CCDC150, Coiled-coil domain containing 150, Sus scrofa [A0A5G2R198]

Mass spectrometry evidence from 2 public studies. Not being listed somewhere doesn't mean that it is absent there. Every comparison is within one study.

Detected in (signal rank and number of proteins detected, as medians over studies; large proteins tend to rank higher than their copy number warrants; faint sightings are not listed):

distal colon  no. 400 of 3200 (1 study)
cecum  no. 510 of 3500 (1 study)
proximal colon  no. 520 of 3500 (1 study)
sperm  no. 560 of 1700 (1 study)
stomach pylorus  no. 1600 of 3000 (1 study)